## Mitochondrial import receptor subunit TOM20 (TOM20) in Saccharomyces cerevisiae

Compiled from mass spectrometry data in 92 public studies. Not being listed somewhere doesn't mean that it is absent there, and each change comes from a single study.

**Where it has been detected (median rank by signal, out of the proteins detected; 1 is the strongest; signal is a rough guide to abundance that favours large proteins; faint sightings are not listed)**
• cultured cells — no. 970 of 3200 (74 studies, middle half 770 to 1200)
• colonies — no. 910 of 2500 (1 study)
• meiotic cells — no. 1300 of 2600 (1 study)

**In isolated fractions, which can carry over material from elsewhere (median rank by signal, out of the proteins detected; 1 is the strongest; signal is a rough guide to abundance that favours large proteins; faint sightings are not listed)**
• cultured cells, 3,000 g pellet — no. 170 of 3900 (1 study)
• cultured cells, 1,000 g pellet — no. 190 of 3900 (1 study)
• cultured cells, vacuolar membrane — no. 190 of 2600 (1 study)
• cultured cells, nucleus — no. 220 of 3300 (1 study)
• cultured cells, mitochondria — no. 200 of 2600 (7 studies, 95 to 290)
• cultured cells, 6,000 g pellet — no. 390 of 4000 (1 study)
• cultured cells, vacuoles — no. 380 of 2100 (1 study)
• cultured cells, insoluble fraction — no. 510 of 3000 (2 studies, 400 to 610)
• cultured cells, ER membranes, Rtn1 immunoisolation — no. 490 of 2300 (1 study)
• cultured cells, ER membranes, Elo3 immunoisolation — no. 490 of 2100 (1 study)

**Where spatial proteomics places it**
• mitochondrion — yeast cells

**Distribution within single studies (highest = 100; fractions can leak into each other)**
• fractions of cultured cells: carbonate-washed membranes 100, ER membranes, Rtn1 immunoisolation 76, crude membranes 37, whole 30
• fractions of cultured cells: 3,000 g pellet 100, 1,000 g pellet 79, 6,000 g pellet 27, 12,000 g pellet 1

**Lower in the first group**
• tunicamycin (4 h) vs untreated — wild-type Saccharomyces cerevisiae cells grown in SCD medium — 1.8-fold (n=4)
• tunicamycin (4 h) vs untreated, in rpn4 deletion cells — wild-type Saccharomyces cerevisiae cells grown in SCD medium — 1.6-fold (n=4)
• 42 °C for 30 min vs 25 °C — Saccharomyces cerevisiae cultures (total lysate) — 1.8-fold (n=3)
• 46 °C for 30 min vs 25 °C — soluble fraction of Saccharomyces cerevisiae cultures — 3.7-fold (n=3)
• 12 °C vs 30 °C — Saccharomyces cerevisiae bioethanol strain Ethanol Red grown in anaerobic glucose-limited chemostats — 13-fold (n=3)
• replicatively aged vs young cells, both under caloric restriction — whole-cell extracts of Saccharomyces cerevisiae cells sorted by replicative age — 6.7-fold (n=3)
• desiccated and rehydrated soluble fraction vs total lysate — clarified lysate of Saccharomyces cerevisiae BY4742 cells from log-phase culture — 4.6-fold (n=3)

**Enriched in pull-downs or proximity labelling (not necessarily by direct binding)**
• Hsp78-GFP pull-down vs control pull-down, both in rho0 cells — anti-GFP pull-downs from Saccharomyces cerevisiae rho0 cells lacking mitochondrial DNA grown in galactose medium — 3.5-fold (n=4)
• DestniID-Odc1 proximity labeling vs empty-vector control — streptavidin pull-downs of desthiobiotin-labeled proteins from Saccharomyces cerevisiae cells — 4.5-fold (n=3)
• intermembrane space APEX vs no APEX, wild type — streptavidin pull-downs of biotinylated proteins from isolated mitochondria of Saccharomyces cerevisiae — quantified only in WT IMS-APEX (n=4)

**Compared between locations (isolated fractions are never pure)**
• Elo3-isolated ER membranes vs whole cell lysate — Saccharomyces cerevisiae cells expressing Elo3 bait grown in SCD complete medium — 7.4-fold higher (n=3)
• Rtn1-isolated ER membranes vs whole cell lysate — Saccharomyces cerevisiae cells expressing Rtn1 bait grown in SCD complete medium — 7.4-fold higher (n=3)